Title: mpst Sulfurtransferase in Xenopus tropicalis

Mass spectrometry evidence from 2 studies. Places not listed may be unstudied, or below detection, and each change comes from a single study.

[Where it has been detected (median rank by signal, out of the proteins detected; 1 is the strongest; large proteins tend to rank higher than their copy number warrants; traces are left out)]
  embryo: no. 530 of 1900 (1 study)
  toe tip with claw: no. 880 of 2100 (1 study)
  back skin: no. 1100 of 2100 (1 study)
  toe tip: no. 1200 of 2300 (1 study)